ADE16 – Bifunctional purine biosynthesis protein ADE16 in Saccharomyces cerevisiae

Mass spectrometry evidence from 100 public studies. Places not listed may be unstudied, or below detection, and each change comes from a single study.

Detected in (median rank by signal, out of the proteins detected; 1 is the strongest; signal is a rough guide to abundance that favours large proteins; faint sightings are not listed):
yeast bread (Triticum aestivum with Saccharomyces cerevisiae)	#180 of 1400 (1 study)
cultured cells	#440 of 2800 (91 studies, middle half 350 to 540)
colonies	#450 of 2500 (1 study)
meiotic cells	#540 of 2600 (1 study)

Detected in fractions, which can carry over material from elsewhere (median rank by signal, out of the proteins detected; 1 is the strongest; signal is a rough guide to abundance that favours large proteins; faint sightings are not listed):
cultured cells, soluble fraction	#350 of 2700 (3 studies, 290 to 510)
cultured cells, cytosol	#520 of 2600 (1 study)
cultured cells, insoluble fraction	#650 of 3000 (2 studies, 640 to 660)
cultured cells, chromatin	#850 of 4300 (2 studies, 830 to 860)
cultured cells, mitochondria	#1100 of 4100 (1 study)

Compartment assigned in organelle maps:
cytosol	yeast cells

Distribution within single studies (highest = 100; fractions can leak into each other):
fractions of cultured cells: whole 100, crude membranes 15, carbonate-washed membranes 11, ER membranes, Rtn1 immunoisolation 8
fractions of cultured cells: 100 kDa filter retentate 100, 50 kDa filter retentate 46, 30 kDa filter retentate 1
fractions of cultured cells: cytosol 100, 3,000 g pellet 26, 1,000 g pellet 23, 12,000 g pellet 20, down to 78,000 g pellet 2

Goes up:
Saccharomyces cerevisiae yeast cells in beer fermentation | 24 h vs start of fermentation | 1.6x (n=2)
wild-type Saccharomyces cerevisiae cells grown in SCD medium | tunicamycin (4 h) vs untreated | 1.8x (n=4)
soluble fraction of Saccharomyces cerevisiae cultures | 46 °C for 30 min vs 25 °C | 1.9x (n=3)
Saccharomyces cerevisiae chemostat cultures at dilution rate 0.2 per hour | nitrogen limitation (C/N 30) vs carbon limitation | 1.7x (n=2)
Saccharomyces cerevisiae chemostat cultures at dilution rate 0.2 per hour | nitrogen limitation (C/N 50) vs carbon limitation | 2.3x (n=2)
Saccharomyces cerevisiae chemostat cultures at dilution rate 0.2 per hour | nitrogen limitation (C/N 115) vs carbon limitation | 3.9x (n=2)
Saccharomyces cerevisiae cells | 42 °C for 60 min vs 25 °C, Hsf1-depleted Msn2/4-deleted cells | 1.8x (n=3)
Saccharomyces cerevisiae cells | 37 °C for 60 min vs 25 °C, Hsf1-depleted Msn2/4-deleted cells | 2.7x (n=3)
Saccharomyces cerevisiae cells | Hsf1 depletion with Msn2/Msn4 deletion vs wild type, at 37 °C for 60 min | 2.3x (n=3)
clarified lysate of Saccharomyces cerevisiae BY4742 cells from log-phase culture | desiccated and rehydrated soluble fraction vs total lysate | 1.7x (n=3)
whole-cell homogenate of Saccharomyces cerevisiae (strain SSY122) cells grown in SCD medium | 8 mM DTT (2 h) vs untreated | 1.6x (n=3)
whole-cell homogenate of Saccharomyces cerevisiae (strain SSY122) cells grown in SCD medium | 2 ug/ml tunicamycin (3 h) vs untreated | 1.6x (n=3)

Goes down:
sucrose gradient fractions of formaldehyde-crosslinked cytoplasmic extracts from Saccharomyces cerevisiae BY4741 cells | 10 mM 3-AT (15 min) vs untreated, monosome fraction | 2.7x (n=4)

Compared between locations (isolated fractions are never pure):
Saccharomyces cerevisiae cells expressing Elo3 bait grown in SCD complete medium | Elo3-isolated ER membranes vs whole cell lysate | 9.3x lower (n=3)
Saccharomyces cerevisiae cells expressing Rtn1 bait grown in SCD complete medium | Rtn1-isolated ER membranes vs whole cell lysate | 6.8x lower (n=3)